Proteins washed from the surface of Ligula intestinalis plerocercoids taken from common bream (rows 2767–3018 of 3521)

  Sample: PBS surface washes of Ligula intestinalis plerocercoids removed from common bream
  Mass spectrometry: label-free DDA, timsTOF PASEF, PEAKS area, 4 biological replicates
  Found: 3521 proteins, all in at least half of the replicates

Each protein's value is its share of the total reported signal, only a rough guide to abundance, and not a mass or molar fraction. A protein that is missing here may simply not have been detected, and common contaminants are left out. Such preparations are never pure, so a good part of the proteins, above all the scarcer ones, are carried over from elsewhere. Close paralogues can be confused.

gene_or_accession	name	matched_species	share (ppm)	found_in
R3I93_002160	Adenylosuccinate lyase	Phoxinus phoxinus	11	2/4
TR153826	Aldehyde dehydrogenase domain-containing protein	Schistocephalus solidus	11	3/4
R3I93_010765	AAA+ ATPase domain-containing protein	Phoxinus phoxinus	10	3/4
TASK_LOCUS1959	STI1 domain-containing protein	Taenia asiatica	10	3/4
R3I93_006186	MI domain-containing protein	Phoxinus phoxinus	10	2/4
R3I93_013307	Septin-type G domain-containing protein	Phoxinus phoxinus	10	3/4
DILT_LOCUS15991	Heat shock protein 70	Dibothriocephalus latus	10	3/4
HNAJ_LOCUS677	Filamin-A	Rodentolepis nana	10	2/4
A0A5K3FAA6	Heterogeneous nuclear ribonucleoproteins A2/B1	Mesocestoides corti	10	3/4
YKT6B	Synaptobrevin homolog YKT6-B	Schistocephalus solidus	10	2/4
TR101340	Beta-galactosidase	Schistocephalus solidus	10	3/4
DILT_LOCUS12990	Uncharacterized protein	Dibothriocephalus latus	10	2/4
TASK_LOCUS3357	Glutamine synthetase	Taenia asiatica	10	2/4
SSLN_LOCUS2464	Glutamine synthetase	Schistocephalus solidus	10	2/4
MCOS_LOCUS5136	Glutamine synthetase	Mesocestoides corti	10	2/4
TTAC_LOCUS9233	Glutamine synthetase	Hydatigena taeniaeformis	10	2/4
EGR_08144	small monomeric GTPase	Echinococcus granulosus	10	3/4
SSLN_LOCUS15419	Eukaryotic translation initiation factor 3 subunit D	Schistocephalus solidus	10	2/4
TR131020	Eukaryotic translation initiation factor 3 subunit D	Schistocephalus solidus	10	2/4
A0A183TG21	Eukaryotic translation initiation factor 3 subunit D	Schistocephalus solidus	10	2/4
A0A183TFZ6	3'-phosphate/5'-hydroxy nucleic acid ligase	Schistocephalus solidus	10	2/4
SSLN_LOCUS15394	3'-phosphate/5'-hydroxy nucleic acid ligase	Schistocephalus solidus	10	2/4
DILT_LOCUS16180	Uncharacterized protein	Dibothriocephalus latus	10	3/4
DILT_LOCUS9940	Uncharacterized protein	Dibothriocephalus latus	10	3/4
R3I93_018193	mitogen-activated protein kinase kinase	Phoxinus phoxinus	10	2/4
R3I93_014745	Ubiquitin thioesterase	Phoxinus phoxinus	10	3/4
SSLN_LOCUS14959	CRAL-TRIO domain-containing protein	Schistocephalus solidus	10	2/4
TR123378	CRAL-TRIO domain-containing protein	Schistocephalus solidus	10	2/4
R3I93_011300	Ribosome receptor lysine/proline rich domain-containing protein	Phoxinus phoxinus	9.9	2/4
A0A183SQD7	ethanolamine-phosphate cytidylyltransferase	Schistocephalus solidus	9.9	2/4
SSLN_LOCUS6435	ethanolamine-phosphate cytidylyltransferase	Schistocephalus solidus	9.9	2/4
NIT2	omega-amidase	Schistocephalus solidus	9.9	2/4
SSLN_LOCUS12351	Actin	Schistocephalus solidus	9.9	2/4
R3I93_007468	Dehydrogenase/reductase SDR family member 1	Phoxinus phoxinus	9.9	2/4
R3I93_007039	Dihydropyrimidine dehydrogenase	Phoxinus phoxinus	9.9	2/4
DILT_LOCUS6283	Class II aldolase/adducin N-terminal domain-containing protein	Dibothriocephalus latus	9.8	2/4
TR104732	Class II aldolase/adducin N-terminal domain-containing protein	Schistocephalus solidus	9.8	2/4
DILT_LOCUS14043	Proteasome subunit beta type-4	Dibothriocephalus latus	9.8	2/4
DILT_LOCUS9422	Uncharacterized protein	Dibothriocephalus latus	9.8	2/4
RADI	Radixin	Schistocephalus solidus	9.7	2/4
ARP5L	Actin-related protein 2/3 complex subunit 5	Schistocephalus solidus	9.7	3/4
DILT_LOCUS8678	Uncharacterized protein	Dibothriocephalus latus	9.6	2/4
R3I93_019369	Nudix hydrolase domain-containing protein	Phoxinus phoxinus	9.6	3/4
EgrG_000253800	Serine/threonine protein phosphatase 2A regulatory subunit	Echinococcus granulosus	9.6	3/4
R3I93_007726	Ras-related protein Rab-8A	Phoxinus phoxinus	9.6	3/4
R3I93_002990	L-type lectin-like domain-containing protein	Phoxinus phoxinus	9.6	3/4
R3I93_004020	14-3-3 domain-containing protein	Phoxinus phoxinus	9.6	3/4
DILT_LOCUS6387	Uncharacterized protein	Dibothriocephalus latus	9.5	2/4
WMSIL1_LOCUS7885	Rab GDP dissociation inhibitor	Hymenolepis diminuta	9.5	2/4
HDID_LOCUS3913	Rab GDP dissociation inhibitor	Hymenolepis diminuta	9.5	2/4
R3I93_014715	peptidylprolyl isomerase	Phoxinus phoxinus	9.5	2/4
HNAJ_LOCUS7738	Large ribosomal subunit protein uL6	Rodentolepis nana	9.5	3/4
DILT_LOCUS7230	Fibrillar collagen NC1 domain-containing protein	Dibothriocephalus latus	9.5	4/4
TR158373	PCI domain-containing protein	Schistocephalus solidus	9.5	3/4
R3I93_016238	t-SNARE coiled-coil homology domain-containing protein	Phoxinus phoxinus	9.4	2/4
DILT_LOCUS8098	Vesicle-fusing ATPase	Dibothriocephalus latus	9.4	2/4
SYLC	leucine--tRNA ligase	Schistocephalus solidus	9.4	2/4
SSLN_LOCUS4977	leucine--tRNA ligase	Schistocephalus solidus	9.4	2/4
TTAC_LOCUS6213	60S ribosomal protein L3	Hydatigena taeniaeformis	9.4	3/4
R3I93_009641	EF-hand domain-containing protein	Phoxinus phoxinus	9.4	4/4
R3I93_013349	Fibronectin type-III domain-containing protein	Phoxinus phoxinus	9.4	2/4
TR124885	Prolyl endopeptidase	Schistocephalus solidus	9.4	3/4
SSLN_LOCUS10550	Ubiquitin fusion degradation protein 1 homolog	Schistocephalus solidus	9.4	3/4
DILT_LOCUS16909	Aminotransferase class V domain-containing protein	Dibothriocephalus latus	9.4	2/4
DILT_LOCUS6422	acid phosphatase	Dibothriocephalus latus	9.4	2/4
R3I93_015730	GOLD domain-containing protein	Phoxinus phoxinus	9.4	3/4
DILT_LOCUS3571	Longin domain-containing protein	Dibothriocephalus latus	9.3	2/4
SSLN_LOCUS348	CIA30 domain-containing protein	Schistocephalus solidus	9.3	3/4
CSN2	COP9 signalosome complex subunit 2	Schistocephalus solidus	9.3	4/4
R3I93_017776	5-oxoprolinase	Phoxinus phoxinus	9.3	4/4
R3I93_003820	START domain-containing protein	Phoxinus phoxinus	9.3	2/4
R3I93_014415	Calpastatin	Phoxinus phoxinus	9.3	3/4
R3I93_012625	Epoxide hydrolase	Phoxinus phoxinus	9.3	3/4
SSLN_LOCUS12443	3'-phosphate/5'-hydroxy nucleic acid ligase	Schistocephalus solidus	9.3	2/4
DILT_LOCUS4647	Dolichyl-diphosphooligosaccharide--protein glycosyltransferase subunit 1	Dibothriocephalus latus	9.2	2/4
R3I93_021823	C2 domain-containing protein	Phoxinus phoxinus	9.2	3/4
R3I93_018832	40S ribosomal protein S26	Phoxinus phoxinus	9.2	2/4
TR149271	Uncharacterized protein	Schistocephalus solidus	9.2	3/4
TR168214	Dynactin subunit 1	Schistocephalus solidus	9.1	2/4
DILT_LOCUS18885	Stress-activated protein kinase JNK	Dibothriocephalus latus	9.1	2/4
SSLN_LOCUS7621	Insulin-degrading enzyme	Schistocephalus solidus	9.1	3/4
R3I93_005182	Ras-related protein Rab-5B	Phoxinus phoxinus	9.1	3/4
R3I93_005958	C-type lectin domain-containing protein	Phoxinus phoxinus	9.1	3/4
R3I93_012217	Prolyl endopeptidase	Phoxinus phoxinus	9.1	3/4
R3I93_011660	PPM-type phosphatase domain-containing protein	Phoxinus phoxinus	9.1	3/4
SSLN_LOCUS11993	ADK_lid domain-containing protein	Schistocephalus solidus	9	2/4
KAD2	Adenylate kinase 2	Schistocephalus solidus	9	2/4
SSLN_LOCUS14993	Calponin-homology (CH) domain-containing protein	Schistocephalus solidus	9	2/4
PARVA	Alpha-parvin	Schistocephalus solidus	9	2/4
SSLN_LOCUS9751	WD_REPEATS_REGION domain-containing protein	Schistocephalus solidus	9	2/4
WMSIL1_LOCUS10746	Histone-binding protein RBBP4 N-terminal domain-containing protein	Hymenolepis diminuta	9	2/4
EGR_06873	Histone-binding protein RBBP4	Echinococcus granulosus	9	2/4
A0A5K3FNF9	WD_REPEATS_REGION domain-containing protein	Mesocestoides corti	9	2/4
EmuJ_000088600	Retinoblastoma binding protein 4	Echinococcus multilocularis	9	2/4
TASK_LOCUS7950	WD_REPEATS_REGION domain-containing protein	Taenia asiatica	9	2/4
HDID_LOCUS7394	WD_REPEATS_REGION domain-containing protein	Hymenolepis diminuta	9	2/4
HNAJ_LOCUS9917	CAF1C_H4-bd domain-containing protein	Rodentolepis nana	9	2/4
TTAC_LOCUS764	WD_REPEATS_REGION domain-containing protein	Hydatigena taeniaeformis	9	2/4
R3I93_015114	Glucosamine-6-phosphate isomerase	Phoxinus phoxinus	9	2/4
SSLN_LOCUS9297	SAP domain-containing protein	Schistocephalus solidus	9	2/4
R3I93_015845	Nucleoside diphosphate kinase	Phoxinus phoxinus	8.9	2/4
SSLN_LOCUS236	Dynein light chain tctex-type 1	Schistocephalus solidus	8.9	2/4
DYLT1	Dynein light chain Tctex-type 1	Schistocephalus solidus	8.9	2/4
DILT_LOCUS6827	Dynein light chain Tctex-type 1	Dibothriocephalus latus	8.9	2/4
DCTN4	Dynactin subunit 4	Schistocephalus solidus	8.8	2/4
SSLN_LOCUS13274	Actin	Schistocephalus solidus	8.8	2/4
TR43232	Actin	Schistocephalus solidus	8.8	2/4
DILT_LOCUS7661	GDP-mannose 4,6-dehydratase	Dibothriocephalus latus	8.8	2/4
R3I93_012979	Peptidase S1 domain-containing protein	Phoxinus phoxinus	8.7	3/4
TASK_LOCUS9126	RNA-splicing ligase RtcB homolog	Taenia asiatica	8.7	2/4
R3I93_020717	non-specific serine/threonine protein kinase	Phoxinus phoxinus	8.7	3/4
MCOS_LOCUS1426	Aspartyl aminopeptidase	Mesocestoides corti	8.7	3/4
R3I93_015832	Pre-mRNA-processing factor 19	Phoxinus phoxinus	8.6	2/4
R3I93_004615	Signal recognition particle receptor subunit beta	Phoxinus phoxinus	8.6	2/4
DILT_LOCUS15606	BURAN domain-containing protein	Dibothriocephalus latus	8.6	2/4
DPP2	Dipeptidyl peptidase 2	Schistocephalus solidus	8.6	3/4
SSLN_LOCUS1667	Dynein light intermediate chain	Schistocephalus solidus	8.6	2/4
MCOS_LOCUS8789	Proteasome subunit alpha type	Mesocestoides corti	8.6	2/4
A0A5K3FCP0	Proteasome subunit alpha type	Mesocestoides corti	8.6	2/4
SSLN_LOCUS5445	C2 domain-containing protein	Schistocephalus solidus	8.6	3/4
SYT14	Synaptotagmin-14	Schistocephalus solidus	8.6	3/4
R3I93_005624	Ig-like domain-containing protein	Phoxinus phoxinus	8.5	4/4
DILT_LOCUS11689	BTB domain-containing protein	Dibothriocephalus latus	8.5	2/4
R3I93_005654	Complement C3	Phoxinus phoxinus	8.4	3/4
R3I93_007558	Kinesin-like protein	Phoxinus phoxinus	8.4	3/4
DILT_LOCUS597	Trichohyalin-plectin-homology domain-containing protein	Dibothriocephalus latus	8.4	3/4
A0A915EXC5	Large ribosomal subunit protein eL34	Echinococcus canadensis	8.4	2/4
R3I93_013333	Glycerol-3-phosphate dehydrogenase	Phoxinus phoxinus	8.4	2/4
R3I93_003742	S-adenosylmethionine synthase	Phoxinus phoxinus	8.3	4/4
R3I93_021407	S-adenosylmethionine synthase	Phoxinus phoxinus	8.3	4/4
R3I93_014742	Alpha-1,4 glucan phosphorylase	Phoxinus phoxinus	8.3	3/4
DILT_LOCUS1593	HTH La-type RNA-binding domain-containing protein	Dibothriocephalus latus	8.3	2/4
K7X7N1	Lupus la ribonucleoprotein	Spirometra erinaceieuropaei	8.3	2/4
DILT_LOCUS6834	Elongator complex protein 2	Dibothriocephalus latus	8.3	2/4
R3I93_007516	GB1/RHD3-type G domain-containing protein	Phoxinus phoxinus	8.3	2/4
R3I93_000733	EF-hand domain-containing protein	Phoxinus phoxinus	8.3	3/4
TASK_LOCUS1224	Troponin T	Taenia asiatica	8.3	2/4
TASK_LOCUS497	Transaldolase	Taenia asiatica	8.3	2/4
HNAJ_LOCUS3159	Actin-related protein 3	Rodentolepis nana	8.2	2/4
WMSIL1_LOCUS874	Actin-related protein 3	Hymenolepis diminuta	8.2	2/4
HDID_LOCUS4934	Actin-related protein 3	Hymenolepis diminuta	8.2	2/4
DILT_LOCUS1391	Annexin	Dibothriocephalus latus	8.2	3/4
SSLN_LOCUS11184	Coronin-2A	Schistocephalus solidus	8.1	3/4
DILT_LOCUS18638	Uncharacterized protein	Dibothriocephalus latus	8.1	3/4
R3I93_020375	Importin N-terminal domain-containing protein	Phoxinus phoxinus	8.1	2/4
HNAJ_LOCUS9865	NEDD8-activating enzyme E1 catalytic subunit	Rodentolepis nana	8.1	3/4
R3I93_016024	ELMO domain-containing protein	Phoxinus phoxinus	8.1	2/4
MCOS_LOCUS854	RRM domain-containing protein	Mesocestoides corti	8.1	2/4
A0A5K3EZU8	RRM domain-containing protein	Mesocestoides corti	8.1	2/4
DILT_LOCUS1564	Dyp-type peroxidase C-terminal domain-containing protein	Dibothriocephalus latus	8.1	2/4
R3I93_018694	Ubiquitin-activating enzyme E1 C-terminal domain-containing protein	Phoxinus phoxinus	8	3/4
R3I93_000191	Protein transport protein Sec24D	Phoxinus phoxinus	8	2/4
R3I93_007720	RanBD1 domain-containing protein	Phoxinus phoxinus	8	3/4
R3I93_008303	Eukaryotic translation initiation factor 2A	Phoxinus phoxinus	8	2/4
DILT_LOCUS4160	Gelsolin-like domain-containing protein	Dibothriocephalus latus	8	2/4
DILT_LOCUS19741	Hyaluronan/mRNA-binding protein domain-containing protein	Dibothriocephalus latus	7.9	3/4
R3I93_001685	Phosphoribosyl pyrophosphate synthase-associated protein 2	Phoxinus phoxinus	7.9	2/4
R3I93_021786	Muscle-related coiled-coil protein	Phoxinus phoxinus	7.9	2/4
TTAC_LOCUS695	Large ribosomal subunit protein uL14	Hydatigena taeniaeformis	7.9	2/4
R3I93_015765	Rho-related GTP-binding protein RhoG	Phoxinus phoxinus	7.9	2/4
R3I93_005745	Uncharacterized protein	Phoxinus phoxinus	7.9	3/4
R3I93_017465	ferroxidase	Phoxinus phoxinus	7.9	2/4
DILT_LOCUS18304	COPA/B TPR domain-containing protein	Dibothriocephalus latus	7.9	3/4
R3I93_022262	Neuropilin	Phoxinus phoxinus	7.9	2/4
R3I93_021583	Serine/threonine-protein phosphatase	Phoxinus phoxinus	7.9	2/4
TASK_LOCUS7434	Serine/arginine-rich splicing factor 4	Taenia asiatica	7.8	2/4
MCOS_LOCUS2546	RRM domain-containing protein	Mesocestoides corti	7.8	2/4
A0A5K3FJA0	RRM domain-containing protein	Mesocestoides corti	7.8	2/4
EgrG_000195500	Splicing factor arginine:serine rich 4	Echinococcus granulosus	7.8	2/4
TTAC_LOCUS402	Serine/arginine-rich splicing factor 4	Hydatigena taeniaeformis	7.8	2/4
EmuJ_000195500	Splicing factor arginine:serine rich 4	Echinococcus multilocularis	7.8	2/4
HPRT	Hypoxanthine phosphoribosyltransferase	Schistocephalus solidus	7.8	2/4
DILT_LOCUS17016	ATP-binding cassette sub-family E member 1	Dibothriocephalus latus	7.8	3/4
R3I93_019981	EGF-like domain-containing protein	Phoxinus phoxinus	7.8	2/4
HDID_LOCUS9467	NEDD8-activating enzyme E1 catalytic subunit	Hymenolepis diminuta	7.7	3/4
PGBM	Basement membrane-specific heparan sulfate proteoglycan core protein	Schistocephalus solidus	7.7	2/4
R3I93_020208	ADP-ribosylation factor-like protein 8B	Phoxinus phoxinus	7.7	2/4
I6TL15	Actin-5 actin	Spirometra erinaceieuropaei	7.7	2/4
R3I93_010803	Saccharopine dehydrogenase-like oxidoreductase	Phoxinus phoxinus	7.7	3/4
R3I93_020534	Transcription factor BTF3	Phoxinus phoxinus	7.7	2/4
SSLN_LOCUS15461	t-SNARE coiled-coil homology domain-containing protein	Schistocephalus solidus	7.6	2/4
STX	Syntaxin	Schistocephalus solidus	7.6	2/4
DILT_LOCUS10015	Casein kinase II subunit beta	Dibothriocephalus latus	7.6	2/4
R3I93_003936	Uncharacterized protein	Phoxinus phoxinus	7.6	2/4
R3I93_011283	methylmalonate-semialdehyde dehydrogenase (CoA acylating)	Phoxinus phoxinus	7.6	2/4
R3I93_021721	LTD domain-containing protein	Phoxinus phoxinus	7.6	3/4
R3I93_016350	Chromo domain-containing protein	Phoxinus phoxinus	7.6	2/4
WMSIL1_LOCUS12564	Uncharacterized protein	Hymenolepis diminuta	7.6	2/4
HDID_LOCUS798	Calcium-binding protein 39-like	Hymenolepis diminuta	7.6	2/4
B0LPQ0	ATP synthase subunit a	Blicca bjoerkna	7.5	2/4
B1AB98	ATP synthase subunit a	Abramis brama	7.5	2/4
A1DQC0	ATP synthase F0 subunit 6	Rutilus rutilus	7.5	2/4
B0LPR3	ATP synthase subunit a	Leuciscus aspius	7.5	2/4
B0LPQ9	ATP synthase subunit a	Alburnus alburnus	7.5	2/4
ATP6	ATP synthase subunit a	Abramis brama	7.5	2/4
A1DPR4	ATP synthase F0 subunit 6	Rutilus rutilus	7.5	2/4
A1DQD2	ATP synthase F0 subunit 6	Rutilus rutilus	7.5	2/4
A1DQC4	ATP synthase F0 subunit 6	Rutilus rutilus	7.5	2/4
A1DQJ2	ATP synthase F0 subunit 6	Rutilus rutilus	7.5	2/4
A1DQE2	ATP synthase F0 subunit 6	Rutilus rutilus	7.5	2/4
A1DPM4	ATP synthase F0 subunit 6	Rutilus rutilus	7.5	2/4
A1DPM2	ATP synthase F0 subunit 6	Rutilus rutilus	7.5	2/4
A1DPM0	ATP synthase F0 subunit 6	Rutilus rutilus	7.5	2/4
A1DPU0	ATP synthase F0 subunit 6	Rutilus rutilus	7.5	2/4
A1DQE4	ATP synthase F0 subunit 6	Rutilus rutilus	7.5	2/4
A1DQ20	ATP synthase F0 subunit 6	Rutilus rutilus	7.5	2/4
A1DQE0	ATP synthase F0 subunit 6	Rutilus rutilus	7.5	2/4
A1DQB8	ATP synthase F0 subunit 6	Rutilus rutilus	7.5	2/4
A1DQM0	ATP synthase F0 subunit 6	Rutilus rutilus	7.5	2/4
A1DQB6	ATP synthase F0 subunit 6	Rutilus rutilus	7.5	2/4
A1DQK6	ATP synthase F0 subunit 6	Rutilus rutilus	7.5	2/4
A1DPL4	ATP synthase F0 subunit 6	Rutilus rutilus	7.5	2/4
A1DQC8	ATP synthase F0 subunit 6	Rutilus rutilus	7.5	2/4
A1DQI8	ATP synthase F0 subunit 6	Rutilus rutilus	7.5	2/4
R3I93_008505	5'-3' exonuclease PLD3	Phoxinus phoxinus	7.5	2/4
R3I93_004077	Coatomer subunit delta	Phoxinus phoxinus	7.5	2/4
EGR_07836	Signal recognition particle 14 kDa protein	Echinococcus granulosus	7.4	2/4
A0A068Y345	Signal recognition particle 14 kDa protein	Echinococcus multilocularis	7.4	2/4
SRP14	Signal recognition particle 14 kDa protein	Schistocephalus solidus	7.4	2/4
DILT_LOCUS14880	protein-serine/threonine phosphatase	Dibothriocephalus latus	7.4	2/4
R3I93_006587	coagulation factor Xa	Phoxinus phoxinus	7.4	2/4
R3I93_009442	Rapunzel 4	Phoxinus phoxinus	7.4	2/4
R3I93_009444	Rapunzel 4	Phoxinus phoxinus	7.4	2/4
TASK_LOCUS4804	Glucose-6-phosphate 1-dehydrogenase	Taenia asiatica	7.3	2/4
R3I93_019457	Adenosylhomocysteinase	Phoxinus phoxinus	7.3	3/4
R3I93_018719	Large ribosomal subunit protein eL22	Phoxinus phoxinus	7.3	2/4
R3I93_021542	RRM domain-containing protein	Phoxinus phoxinus	7.2	2/4
CSN4	COP9 signalosome complex subunit 4	Schistocephalus solidus	7.2	2/4
R3I93_008184	Tetratricopeptide repeat protein 38	Phoxinus phoxinus	7.2	2/4
R3I93_012822	non-specific serine/threonine protein kinase	Phoxinus phoxinus	7.2	2/4
DILT_LOCUS15565	Ectonucleotide pyrophosphatase/phosphodiesterase family member 5	Dibothriocephalus latus	7.2	2/4
SSLN_LOCUS2612	Heat shock protein 60	Schistocephalus solidus	7.2	3/4
R3I93_010645	Collagen alpha-1(XII) chain	Phoxinus phoxinus	7.2	2/4
TTAC_LOCUS1386	Succinate dehydrogenase [ubiquinone] flavoprotein subunit, mitochondrial	Hydatigena taeniaeformis	7.2	2/4
DILT_LOCUS3151	AMP-dependent synthetase/ligase domain-containing protein	Dibothriocephalus latus	7.2	2/4
R3I93_021830	Calponin	Phoxinus phoxinus	7.1	2/4
R3I93_019746	Guanine nucleotide-binding protein G(i) subunit alpha-1	Phoxinus phoxinus	7.1	3/4
R3I93_003135	SCP domain-containing protein	Phoxinus phoxinus	7.1	3/4
SSLN_LOCUS9070	Coatomer subunit beta	Schistocephalus solidus	7.1	2/4
DILT_LOCUS6040	Innexin	Dibothriocephalus latus	7.1	3/4
R3I93_021273	Phosphatidylinositol transfer protein alpha isoform	Phoxinus phoxinus	7.1	4/4
DILT_LOCUS10326	Macroglobulin domain-containing protein	Dibothriocephalus latus	7	2/4
R3I93_006589	Coagulation factor VII	Phoxinus phoxinus	7	2/4
DILT_LOCUS2260	TRUD domain-containing protein	Dibothriocephalus latus	7	2/4
PP1B	Serine/threonine-protein phosphatase	Schistocephalus solidus	7	3/4
R3I93_011043	Polyadenylate-binding protein	Phoxinus phoxinus	7	3/4
DILT_LOCUS10355	Calpain catalytic domain-containing protein	Dibothriocephalus latus	7	2/4
TR148726	PCI domain-containing protein	Schistocephalus solidus	6.9	2/4
R3I93_002250	phenylalanine--tRNA ligase	Phoxinus phoxinus	6.9	2/4
R3I93_002131	Uncharacterized protein	Phoxinus phoxinus	6.9	3/4
DILT_LOCUS11293	Ferritin	Dibothriocephalus latus	6.8	2/4
R3I93_013234	[histone H3]-lysine(4) N-trimethyltransferase	Phoxinus phoxinus	6.8	2/4